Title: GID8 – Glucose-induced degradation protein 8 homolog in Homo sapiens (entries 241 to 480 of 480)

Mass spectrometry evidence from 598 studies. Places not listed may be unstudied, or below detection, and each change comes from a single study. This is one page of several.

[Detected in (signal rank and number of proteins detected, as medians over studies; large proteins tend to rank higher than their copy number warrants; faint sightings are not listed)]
SiHa cells (Homo sapiens with Human papillomavirus type 16) — no. 2500 of 3900 (1 study)
neural progenitor cells — no. 3500 of 7500 (2 studies, 3300 to 3700)
T-ALL cells — no. 3500 of 7500 (1 study)
hepatic stellate cells — no. 3300 of 6400 (1 study)
liver spheroids — no. 3100 of 5900 (1 study)
myotubes — no. 2800 of 4800 (1 study)
HepG2 cells — no. 3300 of 6700 (13 studies, middle half 2900 to 3700)
iPS cells — no. 2700 of 4300 (3 studies, 2000 to 4700)
451Lu cells — no. 2600 of 4000 (1 study)
monocyte-derived macrophages — no. 3100 of 5700 (6 studies, 2000 to 3900)
PeTa cells — no. 2500 of 3700 (1 study)
blood outgrowth endothelial cells — no. 3800 of 8300 (1 study)
OE33 cells — no. 3100 of 5500 (1 study)
renal proximal tubular epithelial cells (Homo sapiens with BK polyomavirus) — no. 3600 of 7500 (1 study)
iPSC-derived cardiac cells — no. 3400 of 6800 (1 study)
GSC456 glioblastoma stem cells — no. 3500 of 7000 (1 study)
HK-2 cells (Homo sapiens with Severe acute respiratory syndrome coronavirus 2) — no. 2700 of 4300 (1 study)
MCF10A cells — no. 3400 of 6800 (4 studies, 2500 to 5500)
liver — no. 3200 of 6000 (5 studies, 830 to 4000)
N/TERT keratinocytes — no. 2900 of 4700 (1 study)
EBC-1 cells — no. 2900 of 5000 (2 studies, 1500 to 4400)
Caco-2 cells — no. 3100 of 5500 (2 studies, 2700 to 3500)
A549 cells (Homo sapiens with Human adenovirus C serotype 5) — no. 3100 of 5600 (1 study)
liver sinusoidal endothelial cells — no. 3500 of 6800 (1 study)
renal proximal tubular epithelial cells — no. 3700 of 7500 (1 study)
colorectal cancer organoids — no. 3300 of 6200 (3 studies, 1900 to 3500)
KBM-7 cells — no. 3700 of 7500 (1 study)
HT-1080 cells — no. 3900 of 8500 (2 studies, 3500 to 4300)
PANC-1 cells — no. 3600 of 7200 (4 studies, 2900 to 4200)
CD34+ bone marrow cells — no. 2700 of 4100 (1 study)
AC16 cells (Homo sapiens with Severe acute respiratory syndrome coronavirus 2) — no. 2800 of 4400 (1 study)
U937 cells — no. 3200 of 5800 (5 studies, 1700 to 3400)
OV81.2 cells — no. 3600 of 7200 (1 study)
K029A cells — no. 3400 of 6300 (1 study)
MDA-MB-468 cells — no. 3500 of 6700 (3 studies, 1700 to 3900)
Hep3B2.1-7 cells — no. 3500 of 6600 (1 study)
LNCaP cells — no. 3700 of 7600 (2 studies, 3200 to 4200)
foreskin fibroblasts — no. 4100 of 9000 (1 study)
fibroblasts (Homo sapiens with Human betaherpesvirus 5) — no. 3600 of 6900 (1 study)
stem cell-derived cardiomyocyte aggregates — no. 2700 of 4000 (1 study)
iPSC-derived neural cells — no. 3900 of 8300 (1 study)
GAMG cells — no. 3600 of 7000 (2 studies, 3300 to 3900)
cervical squamous cell carcinoma cells — no. 3500 of 6300 (1 study)
white matter — no. 3600 of 6900 (1 study)
U1 cells (Homo sapiens with Human immunodeficiency virus 1) — no. 3500 of 6400 (1 study)
SKOV3-IP1 cells — no. 3500 of 6300 (1 study)
lung microvascular endothelial cells — no. 3000 of 4600 (1 study)
A549 cells — no. 3800 of 7400 (11 studies, middle half 3100 to 4400)
SK-MEL-28 cells — no. 4600 of 11000 (1 study)
breast tumor — no. 3100 of 5000 (2 studies, 2200 to 4000)
induced pluripotent stem cells — no. 3900 of 7800 (10 studies, middle half 3300 to 4300)
A673 cells — no. 3400 of 5900 (2 studies, 2900 to 3900)
dermal microvascular endothelial cells — no. 3600 of 6700 (2 studies, 3100 to 4100)
U-87 MG cells — no. 3900 of 7900 (2 studies, 3700 to 4200)
A549 cells (Homo sapiens with Influenza A virus) — no. 3800 of 7300 (2 studies, 2500 to 5100)
Huh7 cells (Homo sapiens with Severe acute respiratory syndrome coronavirus 2) — no. 2900 of 4200 (1 study)
A549 cells (Homo sapiens with Severe acute respiratory syndrome coronavirus 2) — no. 3500 of 6000 (2 studies, 2700 to 4200)
retinal pigment epithelium — no. 3800 of 7100 (1 study)
HBEC3-KT cells — no. 3000 of 4600 (1 study)
trophoblast stem cells — no. 2900 of 4400 (1 study)
acute myeloid leukemia cells — no. 2900 of 4300 (1 study)
SH-SY5Y cells — no. 3800 of 7100 (9 studies, middle half 2700 to 4000)
dental pulp stem cells — no. 3000 of 4400 (1 study)
enteroids — no. 3600 of 6300 (1 study)
iPSC-derived microglia — no. 3600 of 6500 (1 study)
iPSC-derived cardiomyocyte differentiation culture — no. 3000 of 4400 (1 study)
urinary bladder — no. 3100 of 4600 (1 study)
1BR3-hTERT cells — no. 3900 of 7400 (1 study)
HFFF-TERT fibroblasts (Homo sapiens with Human betaherpesvirus 5) — no. 3800 of 7000 (2 studies, 2700 to 5000)
H9 embryonic stem cells — no. 3100 of 4600 (1 study)
OVCAR-3 cells — no. 3900 of 7300 (3 studies, 1400 to 4600)
colon organoids — no. 4000 of 7500 (1 study)
22Rv1 cells — no. 3300 of 5200 (5 studies, 1800 to 4700)
TIG-3 cells — no. 3800 of 6700 (1 study)
SK-N-BE(2) cells (Homo sapiens with Human alphaherpesvirus 3) — no. 3400 of 5600 (1 study)
HFFF-TERT fibroblasts — no. 3800 of 6900 (2 studies, 3800 to 3900)
endothelial colony forming cells — no. 4200 of 8300 (1 study)
SNU-423 cells — no. 3700 of 6600 (1 study)
WM239A cells — no. 3900 of 7200 (1 study)
skin fibroblasts — no. 3100 of 4500 (3 studies, 2500 to 4500)
lung adenocarcinoma cells — no. 3900 of 7100 (2 studies, 3300 to 4500)
A1847 cells — no. 3100 of 4400 (1 study)
colorectal tumor — no. 4200 of 8000 (2 studies, 3400 to 5000)
MRC-5 cells — no. 3200 of 4700 (2 studies, 2300 to 4100)
CD4+CCR6+ T cells — no. 3300 of 5000 (1 study)
HFFF-TERT fibroblasts (Homo sapiens with Vaccinia virus) — no. 3900 of 6900 (2 studies, 3700 to 4100)
kidney tubulointerstitium — no. 3800 of 6800 (1 study)
prefrontal cortex — no. 4300 of 8500 (1 study)
lung — no. 4400 of 8800 (3 studies, 3000 to 5400)
2-cell embryo — no. 3600 of 6100 (1 study)
Merkel cell carcinoma xenograft tumor (Homo sapiens with Mus musculus) — no. 4800 of 11000 (1 study)
VCaP cells — no. 3900 of 7100 (1 study)
SW1463 cells — no. 4400 of 8600 (1 study)
sperm — no. 3300 of 5000 (3 studies, 1900 to 4100)
naive T cells — no. 3500 of 5400 (1 study)
jejunal enterocytes — no. 3700 of 6200 (1 study)
cardiac organoids — no. 3400 of 5200 (2 studies, 2600 to 4300)
valve interstitial cells — no. 4100 of 7600 (1 study)
iPSC-derived myoblasts — no. 3600 of 5700 (1 study)
jejunal mucosa — no. 3800 of 6400 (1 study)
THP-1 macrophages (Homo sapiens with Vaccinia virus) — no. 4100 of 7200 (1 study)
UM-UC-3 cells — no. 3400 of 5200 (1 study)
T24 cells — no. 3600 of 5700 (3 studies, 1200 to 5300)
JeKo-1 cells — no. 3600 of 5500 (1 study)
HMy2.C1R cells — no. 4200 of 7700 (1 study)
stem cell-derived cerebral organoids — no. 3600 of 5600 (1 study)
EA.hy926 cells — no. 4300 of 7900 (2 studies, 3900 to 4600)
cerebral organoids — no. 3900 of 6500 (6 studies, 2200 to 5100)
vertebra — no. 3700 of 5700 (1 study)
cerebral cortex — no. 3600 of 5600 (1 study)
iPSC-derived neurons — no. 4000 of 6600 (3 studies, 2200 to 4600)
blood neutrophils — no. 3400 of 5000 (1 study)
lung tumor — no. 3700 of 5700 (2 studies, 3200 to 4200)
bronchial epithelial cells — no. 3600 of 5500 (1 study)
fibroblasts — no. 4200 of 7300 (3 studies, 4200 to 4500)
gastric cancer cell lines — no. 4300 of 7500 (1 study)
TEX cells — no. 4100 of 6800 (1 study)
AsPC-1 cells — no. 4100 of 6700 (1 study)
Huh7 cells (Homo sapiens with MERS coronavirus) — no. 4200 of 6900 (1 study)
SW620 cells — no. 4300 of 7200 (2 studies, 3900 to 4700)
differentiated neural progenitor cells — no. 3900 of 5900 (1 study)
prostate cancer cells — no. 4700 of 8400 (2 studies, 3700 to 5700)
MRC-5 cells (Homo sapiens with Simian adenovirus Y25 with Severe acute respiratory syndrome coronavirus 2) — no. 4000 of 5900 (1 study)
KM12 cells — no. 4200 of 6700 (1 study)
SW1990 cells — no. 4300 of 7000 (1 study)
DKFZ-BT66 cells — no. 3900 of 5700 (1 study)
fibroblasts (Homo sapiens with Murine respirovirus) — no. 4400 of 7300 (1 study)
dermal fibroblasts — no. 4000 of 5900 (3 studies, 2200 to 4300)
OECM-1 cells — no. 4300 of 6700 (1 study)
transplanted colon organoids — no. 4300 of 6700 (1 study)
N/TERT-1 keratinocytes — no. 4400 of 6900 (1 study)
ovarian clear cell carcinoma cells — no. 4100 of 6100 (1 study)
HFFF2 cells (Homo sapiens with Human betaherpesvirus 5) — no. 4400 of 6800 (1 study)
MCF7 and T47D cells — no. 4600 of 7400 (1 study)
ovarian tumor — no. 4700 of 7700 (2 studies, 4300 to 5000)
iPSC-derived dopaminergic neurons — no. 5000 of 8800 (1 study)
cultured adipocytes — no. 4100 of 6000 (1 study)
colon goblet cells — no. 4400 of 6800 (1 study)
breast — no. 4600 of 7300 (1 study)
HFFF2 cells — no. 4400 of 6700 (1 study)
IMR-90 cells — no. 4700 of 7500 (1 study)
pancreatic neuroendocrine neoplasm — no. 4600 of 7000 (1 study)
HT-29 cells — no. 5200 of 9100 (3 studies, 3500 to 5400)
melanoma — no. 4700 of 7400 (2 studies, 4300 to 5100)
PSN1 cells — no. 5200 of 8900 (1 study)
SK-N-BE(2) cells — no. 4400 of 6600 (2 studies, 3600 to 5200)
pancreatic tumor — no. 5000 of 8200 (2 studies, 4900 to 5000)
ARPE-19 cells — no. 5000 of 8300 (1 study)
OCI-Ly1 cells — no. 5000 of 7900 (1 study)
iPSC-derived midbrain progenitor cells — no. 4600 of 6700 (1 study)
embryoid bodies — no. 4800 of 7200 (1 study)
A-498 cells — no. 5000 of 7400 (1 study)
microglia — no. 5000 of 7200 (1 study)
293T cells (Homo sapiens with Severe acute respiratory syndrome coronavirus 2) — no. 5300 of 7600 (1 study)
D283 Med cells — no. 6500 of 9600 (1 study)

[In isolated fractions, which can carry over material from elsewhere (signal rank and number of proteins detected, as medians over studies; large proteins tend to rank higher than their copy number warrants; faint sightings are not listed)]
brain white matter, myelin — no. 260 of 4600 (1 study)
naive pluripotent stem cells, chromatin — no. 1100 of 5600 (1 study)
LS1034 cells, culture medium — no. 1200 of 5700 (1 study)
NB-EBC1 cells, plasma membrane — no. 1400 of 5000 (1 study)

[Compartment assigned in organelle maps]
cytosol — U2OS cells, iNeurons, A549 cells

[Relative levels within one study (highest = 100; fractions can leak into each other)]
RS4;11 cells 100, MM6 cells 99, KG-1 cells 96, SET-2 cells 95, down to U-937 cells 43
white adipose tissue 100, adipocytes 37, stromal vascular fraction 30
PH5CH hepatocytes 100, SNU-387 cells 83, Huh7 cells 75, SNU-182 cells 73, down to PLC/PRF/5 cells 25
Panc 10.05 cells 100, HPAC cells 95, PANC-1 cells 51, MIA PaCa-2 cells 45, down to SW1990 cells 36
PH5CH cells 100, SNU-387 cells 83, PH5CM-LTb1 cells 80, Huh7 cells 76, down to PLC/PRF/5 cells 25
fractions of neural stem cells: cytosol 100, whole 76, nucleus 37
fractions of MDA-MB-231 cells: small extracellular vesicles 100, blebbisomes 78, motile vesicles 61, large extracellular vesicles 31

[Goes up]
primary B cells isolated from human peripheral blood and cultured; EBV infection (2 days) vs uninfected: 1.3x (n=3)
primary B cells isolated from human peripheral blood and cultured; EBV infection (4 days) vs uninfected: 1.4x (n=3)
primary B cells isolated from human peripheral blood and cultured; EBV infection (7 days) vs uninfected: 1.3x (n=3)
human bone marrow reticulocytes vs human circulating reticulocytes isolated from peripheral blood; bone marrow (immature) reticulocytes vs circulating reticulocytes: 7.3x (n=4)
human HEK293 cells; cycloheximide (100 µg/ml, 24 h) vs DMSO: 1.3x (n=3)
human HEK293 cells; CC-885 (1 µM, 24 h) vs DMSO: 1.4x (n=3)
human Huh7 hepatoma cells; MERS-CoV infection (24 h) vs mock: 1.5x (n=3)
human Huh7 hepatoma cells; SARS-CoV infection (24 h) vs mock: 1.7x (n=3)
proliferative early-passage human IMR90 lung fibroblasts; Inflachromene (5 days) vs untreated: 1.5x (n=3)
H9 human embryonic stem cells differentiating into induced neurons by NGN2 induction; day 1 vs day 0 of neuronal differentiation: 2.9x (n=2)
H9 human embryonic stem cells differentiating into induced neurons by NGN2 induction; day 2 vs day 0 of neuronal differentiation: 2.9x (n=2)
H9 human embryonic stem cells differentiating into induced neurons by NGN2 induction; day 4 vs day 0 of neuronal differentiation: 2.5x (n=2)
H9 human embryonic stem cells differentiating into induced neurons by NGN2 induction; day 6 vs day 0 of neuronal differentiation: 4.2x (n=2); this study has 3 more such comparisons
human KOLF2.1J iPSCs differentiated into neurons in culture; day 28 of neuronal differentiation vs undifferentiated iPSCs: 1.6x (n=5)
human K029A melanoma cells; pitavastatin (24 h) vs DMSO, in BRAF-inhibitor resistant cells: 1.4x (n=3)
liver tissue from patients with hepatocellular carcinoma; hepatocellular carcinoma tumor vs adjacent non-tumor tissue: 2.1x (n=124)
primary human myotubes differentiated in culture from skeletal muscle myoblasts in serum-free medium; day 10 vs day 1 of differentiation, with IGF1: 1.6x (n=4)
human NCI-H510 small cell lung cancer cells with doxycycline-inducible ONECUT2; ONECUT2 induction with doxycycline vs uninduced: 1.9x (n=4)
human PaTu-8902 pancreatic cancer cells; 5 uM brequinar (7 days) vs DMSO: 1.9x (n=3)
full-thickness skin biopsies from leg wounds of healthy older adults; 7 days after wounding vs 1 day after wounding: 1.4x (n=14)
tissue-engineered human veins; reconditioning with whole blood vs decellularized: 1.7x (n=15)

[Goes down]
human A1847 ovarian cancer cells; dBET6-resistant vs parental: 1.6x (n=4)
human CD4+ T cells infected in vitro with wild-type HIV-1; tazemetostat vs DMSO, wild-type HIV-1 infection: 1.5x (n=6)
cultured human cancer cells carrying mutant p53 R273H; p53 and p62 double knockdown vs control shRNA: 1.7x (n=2)
human HepG2 hepatoma cells; acetaminophen vs DMSO vehicle: 2.4x (n=3)
human HMC3 microglial cells; Torin2 (24 h) vs DMSO: 1.9x (n=3)
human hiPSC-derived Ngn2-induced neurons vs human hiPSCs; Ngn2-induced neurons (18 days) vs hiPSCs: 8.5x (n=2)
day-12 induced neurons derived from human H9 embryonic stem cells; ATG12 knockout vs wild type: 1.5x (n=3)
human KOLF2.1J iPSCs differentiated into neurons in culture; day 7 of neuronal differentiation vs undifferentiated iPSCs: 2x (n=5)
human KOLF2.1J iPSCs differentiated into neurons in culture; day 10 of neuronal differentiation vs undifferentiated iPSCs: 2.1x (n=5)
human KOLF2.1J iPSCs differentiated into neurons in culture; day 14 of neuronal differentiation vs undifferentiated iPSCs: 3.1x (n=5)
human KOLF2.1J iPSCs differentiated into neurons in culture; day 21 of neuronal differentiation vs undifferentiated iPSCs: 1.8x (n=5)
human NGN3-inducible iPSC-derived neurons (NGN3m line) differentiated in culture; day 5 vs day 0 of doxycycline-induced NGN3 differentiation: 1.9x (n=3)
human NGN3-inducible iPSC-derived neurons (NGN3m line) differentiated in culture; day 5 vs day 3 of doxycycline-induced NGN3 differentiation: 2x (n=3)
human Ff-I01 iPSCs differentiated into hepatocyte-like cells in 2D culture; day 4 of differentiation vs day 0 iPSCs: 1.3x (n=2)
human Ff-I01 iPSCs differentiated into hepatocyte-like cells in 2D culture; day 11 of differentiation vs day 0 iPSCs: 1.3x (n=3)
human Ff-I01 iPSCs differentiated into hepatocyte-like cells in 2D culture; day 13 of differentiation vs day 0 iPSCs: 1.5x (n=3)
human Ff-I01 iPSCs differentiated into hepatocyte-like cells in 2D culture; day 17 of differentiation vs day 0 iPSCs: 2.1x (n=2)
human Ff-I01 iPSCs differentiated into hepatocyte-like cells in 2D culture; day 21 of differentiation vs day 0 iPSCs: 1.7x (n=3)
human K029A melanoma cells; chronic BRAF-inhibitor resistant vs parental, both DMSO-treated: 1.8x (n=3)
human MDA-MB-231 breast cancer cells; palbociclib (7 days) vs DMSO, in serum-containing medium: 1.4x (n=2)
serum-free culture medium of human MDA-MB-231 breast cancer cells; palbociclib (7 days) vs DMSO: 1.5x (n=3)
human ReNcell neural stem cells differentiated into neurons; day 3 vs day 0 of neuronal induction, 2D culture: 1.4x (n=2)
human ReNcell neural stem cells differentiated into neurons; day 8 vs day 0 of neuronal induction, 2D culture: 1.4x (n=2)
human ReNcell neural stem cells differentiated into neurons; day 18 vs day 0 of neuronal induction, 2D culture: 1.4x (n=2)

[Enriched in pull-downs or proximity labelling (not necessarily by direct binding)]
co-immunoprecipitates from transfected human cells; IL-12alpha co-IP vs empty vector, both UV-irradiated: 35x (n=3)
Sid-bait resin pull-downs from human cultured cells; Sid bait pull-down vs resin without bait, untreated cells: quantified only in untreated, Sid (n=3)
Sid-bait resin pull-downs from human cultured cells; Sid bait pull-down vs resin without bait, monensin-treated cells: quantified only in monensin, Sid (n=3)
anti-FLAG pull-downs from human HEK293 cells; 3xFLAG-UBE2H WT pull-down vs mock: 32x (n=3)
acyl-biotin exchange streptavidin pull-downs from human HEK293 cells; hydroxylamine-treated (S-palmitoylated protein enrichment) vs no hydroxylamine control: quantified only in hydroxylamine (n=4)
Strep-Tactin pull-downs from human HEK293T cell lysate; ubiquitin pull-down vs empty beads: 22x (n=3)
Strep-tag pull-downs from human HEK293T cell lysate with recombinant H1.2 bait vs Strep-tag pull-downs from human HEK293T cell lysate with no bait protein; H1.2 pull-down vs beads only: 3.9x (n=3)
Strep-Tactin pull-downs from human HEK293T whole cell extract; Strep-tagged ubiquitin pull-down vs empty beads: 50x (n=3)
streptavidin pull-downs from human HEK293T (Flp-In T-REx 293) cells with tetracycline-induced expression of the biotin ligase BirA*, grown with biotin; PSMA4-BirA* pull-down vs BirA* alone: 2.5x (n=4)
Strep/FLAG-tag pull-downs from human HEK293T cells; LCA5 pull-down vs RAF1 control pull-down, in Cas9 control cells: 110x (n=4)
Strep/FLAG-tag pull-downs from human HEK293T cells; LCA5 pull-down vs RAF1 control pull-down, in TTC30B knockout cells: 120x (n=4)
Strep/FLAG-tag pull-downs from human HEK293T cells; LCA5 pull-down vs RAF1 control pull-down, in TTC30A/B double knockout cells: 140x (n=4)
Strep/FLAG-tag pull-downs from human HEK293T cells; IFT88 pull-down vs RAF1 control pull-down, in TTC30A/B double knockout cells: 3.1x (n=4)
anti-HA pull-downs from FBXO31-knockout human HEK293T cells expressing HA-FBXO31(ΔF-box, D334N) vs FBXO31-knockout human HEK293T cells without HA-tagged bait, anti-HA pull-downs; HA-FBXO31(ΔF-box, D334N) pull-down vs no-bait control, untreated cells: quantified only in D334N IP (n=3)
anti-Flag pull-downs from human HEK293T cells; Flag-p62 pull-down vs empty vector pull-down: 8x (n=3)
native mononucleosome chromatin immunoprecipitates from human HEK293T cells; VPS72 antibody IP vs GFP antibody IP: quantified only in VPS72 IP (n=2)
anti-V5 pull-downs from human OVCAR5 ovarian cancer cells; V5-CT45 pull-down vs V5 alone: quantified only in OVCAR5 V5-CT45 (n=3)
pull-downs from nuclear and chromatin lysates of human THP-1 cells; CDK11 pull-down vs rabbit IgG, DMSO-treated cells: quantified only in CDK11 DMSO (n=3)
pull-downs from nuclear and chromatin lysates of human THP-1 cells; CDK11 pull-down vs rabbit IgG, OTS964-treated cells: quantified only in CDK11 OTS964 (n=3)
streptavidin pull-downs from human U2OS Flp-In T-REx cells expressing TurboID fusions, induced with tetracycline for 24 h; TurboID-TAp53β pull-down vs TurboID alone: quantified only in TAp53β (n=3)
streptavidin pull-downs from human U2OS Flp-In T-REx cells expressing TurboID fusions, induced with tetracycline for 24 h; TurboID-Δ40p53α pull-down vs TurboID alone: quantified only in Δ40p53α (n=3)

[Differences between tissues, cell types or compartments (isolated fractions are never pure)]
Homo sapiens foreskin fibroblasts; nuclear vs cytoplasmic fraction, mock-infected: 7.7x higher (n=3)
Homo sapiens; HepG2 cells vs PH5CH hepatocytes: 2.6x lower (n=3)
extracellular vesicles from human MDA-MB-231 breast cancer cells; MoVes vs small EVs: 1.6x lower (n=3)
human neural stem cells; nucleus vs whole cell input: 2.1x lower (n=4)
human neural stem cells; nucleus vs cytosol: 2.7x lower (n=4)
Homo sapiens; PC3 vs 22RV1 cells, both vehicle controls in full medium: 2.1x lower (n=2)
Homo sapiens; whole adipose tissue vs stromal vascular fraction: 3.5x higher (n=7)